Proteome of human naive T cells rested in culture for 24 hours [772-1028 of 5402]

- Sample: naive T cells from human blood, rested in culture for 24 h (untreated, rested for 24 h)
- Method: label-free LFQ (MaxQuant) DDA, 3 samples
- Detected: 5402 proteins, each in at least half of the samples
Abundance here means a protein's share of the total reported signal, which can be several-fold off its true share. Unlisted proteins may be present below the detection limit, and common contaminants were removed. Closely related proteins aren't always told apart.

772. MPI, Mannose-6-phosphate isomerase [P34949]; 0.023%
773. VDAC1, Non-selective voltage-gated ion channel VDAC1 [P21796]; 0.023%
774. AP2A1, AP-2 complex subunit alpha-1 [O95782]; 0.023%
775. CACYBP, Calcyclin-binding protein [Q9HB71]; 0.023%
776. TCOF1, Treacle protein [Q13428]; 0.023%
777. PRMT1, Protein arginine N-methyltransferase 1 [Q99873]; 0.023%
778. XRN2, 5'-3' exoribonuclease 2 [Q9H0D6]; 0.023%
779. SP100, Nuclear autoantigen Sp-100 [P23497]; 0.023%
780. SEPHS1, Selenide, water dikinase 1 [P49903]; 0.023%
781. EEF1B2, Elongation factor 1-beta [P24534]; 0.022%
782. LARS1, Leucine--tRNA ligase, cytoplasmic [Q9P2J5]; 0.022%
783. TAPBP, Tapasin [O15533]; 0.022%
784. CAD, Multifunctional protein CAD [P27708]; 0.022%
785. EIF4B, Eukaryotic translation initiation factor 4B [P23588]; 0.022%
786. CDV3, Protein CDV3 homolog [Q9UKY7]; 0.022%
787. ATP5PD, ATP synthase peripheral stalk subunit d, mitochondrial [O75947]; 0.022%
788. NAP1L1, Nucleosome assembly protein 1-like 1 [P55209]; 0.022%
789. CRKL, Crk-like protein [P46109]; 0.022%
790. ACAT2, Acetyl-CoA acetyltransferase, cytosolic [Q9BWD1]; 0.022%
791. PUF60, Poly(U)-binding-splicing factor PUF60 [Q9UHX1]; 0.022%
792. OXCT1, Succinyl-CoA:3-ketoacid coenzyme A transferase 1, mitochondrial [P55809]; 0.022%
793. ABCF1, ATP-binding cassette sub-family F member 1 [Q8NE71]; 0.022%
794. VCL, Vinculin [P18206]; 0.022%
795. KNG1, Kininogen-1 [P01042]; 0.022%
796. VTN, Vitronectin [P04004]; 0.022%
797. FKBP1A, Peptidyl-prolyl cis-trans isomerase FKBP1A [P62942]; 0.022%
798. CAT, Catalase [P04040]; 0.022%
799. RBM8A, RNA-binding protein 8A [Q9Y5S9]; 0.022%
800. STAT3, Signal transducer and activator of transcription 3 [P40763]; 0.022%
801. ADSL, Adenylosuccinate lyase [P30566]; 0.022%
802. MARS1, Methionine--tRNA ligase, cytoplasmic [P56192]; 0.022%
803. PSMD6, 26S proteasome non-ATPase regulatory subunit 6 [Q15008]; 0.022%
804. SASH3, SAM and SH3 domain-containing protein 3 [O75995]; 0.022%
805. TOR1AIP1, Torsin-1A-interacting protein 1 [Q5JTV8]; 0.022%
806. EIF4G1, Eukaryotic translation initiation factor 4 gamma 1 [Q04637]; 0.022%
807. DCPS, m7GpppX diphosphatase [Q96C86]; 0.022%
808. PSMC3, 26S proteasome regulatory subunit 6A [P17980]; 0.022%
809. CMPK1, UMP-CMP kinase [P30085]; 0.022%
810. FARSA, Phenylalanine--tRNA ligase alpha subunit [Q9Y285]; 0.022%
811. NSUN2, RNA cytosine C(5)-methyltransferase NSUN2 [Q08J23]; 0.022%
812. NAPA, Alpha-soluble NSF attachment protein [P54920]; 0.022%
813. MAP2K2, Dual specificity mitogen-activated protein kinase kinase 2 [P36507]; 0.021%
814. WARS1, Tryptophan--tRNA ligase, cytoplasmic [P23381]; 0.021%
815. GNB2, Guanine nucleotide-binding protein G(I)/G(S)/G(T) subunit beta-2 [P62879]; 0.021%
816. PPP1R7, Protein phosphatase 1 regulatory subunit 7 [Q15435]; 0.021%
817. CD44, CD44 antigen [P16070]; 0.021%
818. EIF4H, Eukaryotic translation initiation factor 4H [Q15056]; 0.021%
819. DDX24, ATP-dependent RNA helicase DDX24 [Q9GZR7]; 0.021%
820. COX6B1, Cytochrome c oxidase subunit 6B1 [P14854]; 0.021%
821. PACS1, Phosphofurin acidic cluster sorting protein 1 [Q6VY07]; 0.021%
822. LANCL1, Glutathione S-transferase LANCL1 [O43813]; 0.021%
823. GAR1, H/ACA ribonucleoprotein complex subunit 1 [Q9NY12]; 0.021%
824. POLR2A, DNA-directed RNA polymerase II subunit RPB1 [P24928]; 0.021%
825. LHPP, Phospholysine phosphohistidine inorganic pyrophosphate phosphatase [Q9H008]; 0.021%
826. EIF3E, Eukaryotic translation initiation factor 3 subunit E [P60228]; 0.021%
827. CNOT1, CCR4-NOT transcription complex subunit 1 [A5YKK6]; 0.021%
828. WAS, Actin nucleation-promoting factor WAS [P42768]; 0.021%
829. GNPDA1, Glucosamine-6-phosphate deaminase 1 [P46926]; 0.021%
830. STK26, Serine/threonine-protein kinase 26 [Q9P289]; 0.021%
831. ARCN1, Coatomer subunit delta [P48444]; 0.021%
832. SUMO2, Small ubiquitin-related modifier 2 [P61956]; 0.021%
833. HMGA1, High mobility group protein HMG-I/HMG-Y [P17096]; 0.021%
834. ITGB2, Integrin beta-2 [P05107]; 0.021%
835. RNPEP, Aminopeptidase B [Q9H4A4]; 0.021%
836. SNRNP40, U5 small nuclear ribonucleoprotein 40 kDa protein [Q96DI7]; 0.021%
837. ACTR1A, Alpha-centractin [P61163]; 0.021%
838. NSF, Vesicle-fusing ATPase [P46459]; 0.021%
839. EIF3D, Eukaryotic translation initiation factor 3 subunit D [O15371]; 0.02%
840. SMU1, WD40 repeat-containing protein SMU1 [Q2TAY7]; 0.02%
841. IGLL5/IGLC1, Immunoglobulin lambda-like polypeptide 5 [B9A064]; 0.02%, seen in 2 of 3
842. RMC1, Regulator of MON1-CCZ1 complex [Q96DM3]; 0.02%
843. CUTC, Copper homeostasis protein cutC homolog [Q9NTM9]; 0.02%
844. PSMD3, 26S proteasome non-ATPase regulatory subunit 3 [O43242]; 0.02%
845. RASGRP2, RAS guanyl-releasing protein 2 [Q7LDG7]; 0.02%
846. LRRFIP1, Leucine-rich repeat flightless-interacting protein 1 [Q32MZ4]; 0.02%
847. USP24, Ubiquitin carboxyl-terminal hydrolase 24 [Q9UPU5]; 0.02%
848. MTHFD1, C-1-tetrahydrofolate synthase, cytoplasmic [P11586]; 0.02%
849. ARHGEF18, Rho guanine nucleotide exchange factor 18 [A0A087WZG4]; 0.02%
850. PPP1R12A, Protein phosphatase 1 regulatory subunit 12A [O14974]; 0.02%
851. RPL29, Large ribosomal subunit protein eL29 [P47914]; 0.02%
852. PSMB9, Proteasome subunit beta type-9 [P28065]; 0.02%
853. AKR7A2, Aflatoxin B1 aldehyde reductase member 2 [O43488]; 0.02%
854. PXN, Paxillin [P49023]; 0.02%
855. EIF1AY, Eukaryotic translation initiation factor 1A, Y-chromosomal [O14602]; 0.02%
856. DDT/DDTL, D-dopachrome decarboxylase [P30046]; 0.02%
857. BCLAF1, Bcl-2-associated transcription factor 1 [Q9NYF8]; 0.02%
858. RPS28, Small ribosomal subunit protein eS28 [P62857]; 0.02%
859. CNBP, CCHC-type zinc finger nucleic acid binding protein [P62633]; 0.02%
860. DNAJB1, DnaJ homolog subfamily B member 1 [P25685]; 0.02%
861. CD5, T-cell surface glycoprotein CD5 [P06127]; 0.02%
862. ITIH1, Inter-alpha-trypsin inhibitor heavy chain H1 [P19827]; 0.02%
863. LBP, Lipopolysaccharide-binding protein [P18428]; 0.02%, seen in 2 of 3
864. DNAJC8, DnaJ homolog subfamily C member 8 [O75937]; 0.02%
865. POLR2B, DNA-directed RNA polymerase II subunit RPB2 [P30876]; 0.02%
866. IGHA1, Immunoglobulin heavy constant alpha 1 [P01876]; 0.02%
867. BOLA2, BolA-like protein 2 [Q9H3K6]; 0.02%
868. RPL38, Large ribosomal subunit protein eL38 [P63173]; 0.019%
869. LCP2, Lymphocyte cytosolic protein 2 [Q13094]; 0.019%
870. COX7A2, Cytochrome c oxidase subunit 7A2, mitochondrial [P14406]; 0.019%
871. DCTN2, Dynactin subunit 2 [Q13561]; 0.019%
872. SEC31A, Protein transport protein Sec31A [O94979]; 0.019%
873. ADK, Adenosine kinase [P55263]; 0.019%
874. PCYOX1, Prenylcysteine oxidase 1 [Q9UHG3]; 0.019%
875. PIK3R1, Phosphatidylinositol 3-kinase regulatory subunit alpha [P27986]; 0.019%
876. PIK3CD, Phosphatidylinositol 4,5-bisphosphate 3-kinase catalytic subunit delta isoform [O00329]; 0.019%
877. DDX23, Probable ATP-dependent RNA helicase DDX23 [Q9BUQ8]; 0.019%
878. PRPF6, Pre-mRNA-processing factor 6 [O94906]; 0.019%
879. RO60, RNA-binding protein RO60 [P10155]; 0.019%
880. BRCC3, Lys-63-specific deubiquitinase BRCC36 [P46736]; 0.019%
881. WDR82, WD repeat-containing protein 82 [Q6UXN9]; 0.019%
882. PPP1CB, Serine/threonine-protein phosphatase PP1-beta catalytic subunit [P62140]; 0.019%
883. TKFC, Triokinase/FMN cyclase [Q3LXA3]; 0.019%
884. NSFL1C, NSFL1 cofactor p47 [Q9UNZ2]; 0.019%
885. HBB, Hemoglobin subunit beta [P68871]; 0.019%
886. RBM3, RNA-binding protein 3 [P98179]; 0.019%
887. NCKAP1L, Nck-associated protein 1-like [P55160]; 0.019%
888. ARHGAP1, Rho GTPase-activating protein 1 [Q07960]; 0.019%
889. NAGK, N-acetyl-D-glucosamine kinase [Q9UJ70]; 0.019%
890. FKBP4, Peptidyl-prolyl cis-trans isomerase FKBP4 [Q02790]; 0.019%
891. PSMC1, 26S proteasome regulatory subunit 4 [P62191]; 0.019%
892. RBM25, RNA-binding protein 25 [P49756]; 0.019%
893. FH, Fumarate hydratase, mitochondrial [P07954]; 0.019%
894. ESYT2, Extended synaptotagmin-2 [A0FGR8]; 0.019%
895. ERP29, Endoplasmic reticulum resident protein 29 [P30040]; 0.019%
896. UFL1, E3 UFM1-protein ligase 1 [O94874]; 0.019%
897. NASP, Nuclear autoantigenic sperm protein [P49321]; 0.019%
898. DDOST, Dolichyl-diphosphooligosaccharide--protein glycosyltransferase 48 kDa subunit [P39656]; 0.019%
899. CBX5, Chromobox protein homolog 5 [P45973]; 0.019%
900. FLOT2, Flotillin-2 [Q14254]; 0.019%
901. GTF2I, General transcription factor II-I [P78347]; 0.019%
902. MTAP, S-methyl-5'-thioadenosine phosphorylase [Q13126]; 0.019%
903. PABPN1, Polyadenylate-binding protein 2 [Q86U42]; 0.019%
904. AAK1, AP2-associated protein kinase 1 [Q2M2I8]; 0.019%
905. FLII, Protein flightless-1 homolog [Q13045]; 0.019%
906. PSMD12, 26S proteasome non-ATPase regulatory subunit 12 [O00232]; 0.018%
907. TPT1, Translationally-controlled tumor protein [P13693]; 0.018%
908. RPL37A, Large ribosomal subunit protein eL43 [P61513]; 0.018%
909. DPP7, Dipeptidyl peptidase 2 [Q9UHL4]; 0.018%
910. CYB5R3, NADH-cytochrome b5 reductase 3 [P00387]; 0.018%
911. RAVER1, Ribonucleoprotein PTB-binding 1 [Q8IY67]; 0.018%
912. UBLCP1, Ubiquitin-like domain-containing CTD phosphatase 1 [Q8WVY7]; 0.018%
913. RPL39/RPL39P5, Large ribosomal subunit protein eL39 [P62891]; 0.018%
914. PNN, Pinin [Q9H307]; 0.018%
915. IMPA1, Inositol monophosphatase 1 [P29218]; 0.018%
916. PAFAH1B3, Platelet-activating factor acetylhydrolase IB subunit alpha1 [Q15102]; 0.018%
917. PURA, Transcriptional activator protein Pur-alpha [Q00577]; 0.018%
918. CARS1, Cysteine--tRNA ligase, cytoplasmic [P49589]; 0.018%
919. RPS29, Small ribosomal subunit protein uS14 [P62273]; 0.018%
920. FAU, Ubiquitin-like FUBI-ribosomal protein eS30 fusion protein [P62861]; 0.018%
921. IPO4, Importin-4 [Q8TEX9]; 0.018%
922. EIF3G, Eukaryotic translation initiation factor 3 subunit G [O75821]; 0.018%
923. ALDH6A1, Methylmalonate-semialdehyde/malonate-semialdehyde dehydrogenase [acylating], mitochondrial [Q02252]; 0.018%
924. TPD52L2, Tumor protein D54 [O43399]; 0.018%
925. ATP2A3, Sarcoplasmic/endoplasmic reticulum calcium ATPase 3 [Q93084]; 0.018%
926. FKBP3, Peptidyl-prolyl cis-trans isomerase FKBP3 [Q00688]; 0.018%
927. NDUFS3, NADH dehydrogenase [ubiquinone] iron-sulfur protein 3, mitochondrial [O75489]; 0.018%
928. DLAT, Dihydrolipoyllysine-residue acetyltransferase component of pyruvate dehydrogenase complex, mitochondrial [P10515]; 0.018%
929. SULT1B1, Sulfotransferase 1B1 [O43704]; 0.018%
930. IRAG2, Inositol 1,4,5-triphosphate receptor associated 2 [Q12912]; 0.018%
931. PDXK, Pyridoxal kinase [O00764]; 0.018%
932. TNFAIP8, Tumor necrosis factor alpha-induced protein 8 [O95379]; 0.018%
933. GARS1, Glycine--tRNA ligase [P41250]; 0.018%
934. RANGAP1, Ran GTPase-activating protein 1 [P46060]; 0.018%
935. NUP93, Nuclear pore complex protein Nup93 [Q8N1F7]; 0.018%
936. RAD21, Double-strand-break repair protein rad21 homolog [O60216]; 0.018%
937. OXSR1, Serine/threonine-protein kinase OSR1 [O95747]; 0.018%
938. STAG2, Cohesin subunit SA-2 [Q8N3U4]; 0.018%
939. EIF5B, Eukaryotic translation initiation factor 5B [O60841]; 0.017%
940. AGL, Glycogen debranching enzyme [P35573]; 0.017%
941. PI4K2A, Phosphatidylinositol 4-kinase type 2-alpha [Q9BTU6]; 0.017%
942. USP9X, Ubiquitin carboxyl-terminal hydrolase 9X [Q93008]; 0.017%
943. GSTM3, Glutathione S-transferase Mu 3 [P21266]; 0.017%
944. ACP1, Low molecular weight phosphotyrosine protein phosphatase [P24666]; 0.017%
945. COPS4, COP9 signalosome complex subunit 4 [Q9BT78]; 0.017%
946. TPM4, Tropomyosin alpha-4 chain [P67936]; 0.017%
947. ARHGEF6, Rho guanine nucleotide exchange factor 6 [Q15052]; 0.017%
948. SNRPA, U1 small nuclear ribonucleoprotein A [P09012]; 0.017%
949. PPP6R1, Serine/threonine-protein phosphatase 6 regulatory subunit 1 [Q9UPN7]; 0.017%
950. CDC5L, Cell division cycle 5-like protein [Q99459]; 0.017%
951. SMARCA2, SWI/SNF-related matrix-associated actin-dependent regulator of chromatin subfamily A member 2 [P51531]; 0.017%
952. HPRT1, Hypoxanthine-guanine phosphoribosyltransferase [P00492]; 0.017%
953. LSM8, U6 snRNA-associated Sm-like protein LSm8 [O95777]; 0.017%
954. ME2, NAD-dependent malic enzyme, mitochondrial [P23368]; 0.017%
955. NDUFV1, NADH dehydrogenase [ubiquinone] flavoprotein 1, mitochondrial [P49821]; 0.017%
956. EIF3H, Eukaryotic translation initiation factor 3 subunit H [O15372]; 0.017%
957. NDUFS2, NADH dehydrogenase [ubiquinone] iron-sulfur protein 2, mitochondrial [O75306]; 0.017%
958. VDAC3, Non-selective voltage-gated ion channel VDAC3 [Q9Y277]; 0.017%
959. OAS3, 2'-5'-oligoadenylate synthase 3 [Q9Y6K5]; 0.017%
960. NIT2, Omega-amidase NIT2 [Q9NQR4]; 0.017%
961. MYH14, Myosin-14 [Q7Z406]; 0.017%
962. TPP1, Tripeptidyl-peptidase 1 [O14773]; 0.017%
963. HDHD2, Haloacid dehalogenase-like hydrolase domain-containing protein 2 [Q9H0R4]; 0.017%
964. TARS1, Threonine--tRNA ligase 1, cytoplasmic [P26639]; 0.017%
965. RAD23B, UV excision repair protein RAD23 homolog B [P54727]; 0.017%
966. PRKACB, cAMP-dependent protein kinase catalytic subunit beta [P22694]; 0.017%
967. MYO18A, Unconventional myosin-XVIIIa [Q92614]; 0.017%
968. SELENOH, Selenoprotein H [Q8IZQ5]; 0.017%
969. TTLL12, Tubulin--tyrosine ligase-like protein 12 [Q14166]; 0.017%
970. EML3, Echinoderm microtubule-associated protein-like 3 [Q32P44]; 0.017%
971. SEC22B, Vesicle-trafficking protein SEC22b [O75396]; 0.017%
972. CMAS, N-acylneuraminate cytidylyltransferase [Q8NFW8]; 0.017%
973. RAB6A/RAB6B, Ras-related protein Rab-6A [P20340]; 0.017%
974. TAP1, Antigen peptide transporter 1 [Q03518]; 0.017%
975. MTREX, Exosome RNA helicase MTR4 [P42285]; 0.016%
976. NMT1, Glycylpeptide N-tetradecanoyltransferase 1 [P30419]; 0.016%
977. HUWE1, E3 ubiquitin-protein ligase HUWE1 [Q7Z6Z7]; 0.016%
978. PLCG1, 1-phosphatidylinositol 4,5-bisphosphate phosphodiesterase gamma-1 [P19174]; 0.016%
979. GRK2, Beta-adrenergic receptor kinase 1 [P25098]; 0.016%
980. U2SURP, U2 snRNP-associated SURP motif-containing protein [O15042]; 0.016%
981. CDC37, Hsp90 co-chaperone Cdc37 [Q16543]; 0.016%
982. PLPBP, Pyridoxal phosphate homeostasis protein [O94903]; 0.016%
983. ALAD, Delta-aminolevulinic acid dehydratase [P13716]; 0.016%
984. RPN2, Dolichyl-diphosphooligosaccharide--protein glycosyltransferase subunit 2 [P04844]; 0.016%
985. RAD50, DNA repair protein RAD50 [Q92878]; 0.016%
986. OLA1, Obg-like ATPase 1 [Q9NTK5]; 0.016%
987. NDUFA10, NADH dehydrogenase [ubiquinone] 1 alpha subcomplex subunit 10, mitochondrial [O95299]; 0.016%
988. FN1, Fibronectin [P02751]; 0.016%
989. APMAP, Adipocyte plasma membrane-associated protein [Q9HDC9]; 0.016%
990. COPS2, COP9 signalosome complex subunit 2 [P61201]; 0.016%
991. DPY30, Protein dpy-30 homolog [Q9C005]; 0.016%
992. PDCD6, Programmed cell death protein 6 [O75340]; 0.016%
993. GPX4, Phospholipid hydroperoxide glutathione peroxidase GPX4 [P36969]; 0.016%
994. PPP2R4, Serine/threonine-protein phosphatase 2A activator [A6PVN5]; 0.016%
995. NAA15, N-alpha-acetyltransferase 15, NatA auxiliary subunit [Q9BXJ9]; 0.016%
996. RAB14, Ras-related protein Rab-14 [P61106]; 0.016%
997. ERO1A, ERO1-like protein alpha [Q96HE7]; 0.016%
998. PRKAR2A, cAMP-dependent protein kinase type II-alpha regulatory subunit [P13861]; 0.016%
999. LSM6, U6 snRNA-associated Sm-like protein LSm6 [P62312]; 0.016%
1000. MAP4, Microtubule-associated protein 4 [P27816]; 0.016%
1001. ITGAL, Integrin alpha-L [P20701]; 0.016%
1002. NUP205, Nuclear pore complex protein Nup205 [Q92621]; 0.016%
1003. PPP2R2A, Serine/threonine-protein phosphatase 2A 55 kDa regulatory subunit B alpha isoform [P63151]; 0.016%
1004. NUP155, Nuclear pore complex protein Nup155 [O75694]; 0.016%
1005. ACADM, Medium-chain specific acyl-CoA dehydrogenase, mitochondrial [P11310]; 0.016%
1006. LRBA, Lipopolysaccharide-responsive and beige-like anchor protein [P50851]; 0.016%
1007. SH2D1A, SH2 domain-containing protein 1A [O60880]; 0.016%
1008. ALDH16A1, Aldehyde dehydrogenase family 16 member A1 [Q8IZ83]; 0.016%
1009. GFUS, GDP-L-fucose synthase [Q13630]; 0.016%
1010. ATP5PF, ATP synthase peripheral stalk subunit F6, mitochondrial [P18859]; 0.016%
1011. SRP68, Signal recognition particle subunit SRP68 [Q9UHB9]; 0.015%
1012. CUL4B, Cullin-4B [Q13620]; 0.015%
1013. KIF2A, Kinesin-like protein KIF2A [O00139]; 0.015%
1014. PYCARD, Apoptosis-associated speck-like protein containing a CARD [Q9ULZ3]; 0.015%
1015. ILKAP, Integrin-linked kinase-associated serine/threonine phosphatase 2C [Q9H0C8]; 0.015%
1016. MYBBP1A, Myb-binding protein 1A [Q9BQG0]; 0.015%
1017. NAXE, NAD(P)H-hydrate epimerase [Q8NCW5]; 0.015%
1018. C5, Complement C5 [P01031]; 0.015%
1019. YBX1, Y-box-binding protein 1 [P67809]; 0.015%
1020. DCK, Deoxycytidine kinase [P27707]; 0.015%
1021. SLC25A5, ADP/ATP translocase 2 [P05141]; 0.015%
1022. CTSD, Cathepsin D [P07339]; 0.015%
1023. PFKP, ATP-dependent 6-phosphofructokinase, platelet type [Q01813]; 0.015%
1024. SUPT5H, Transcription elongation factor SPT5 [O00267]; 0.015%
1025. EIF5, Eukaryotic translation initiation factor 5 [P55010]; 0.015%
1026. OSTF1, Osteoclast-stimulating factor 1 [Q92882]; 0.015%
1027. CASP1, Caspase-1 [P29466]; 0.015%
1028. PRPF31, U4/U6 small nuclear ribonucleoprotein Prp31 [Q8WWY3]; 0.015%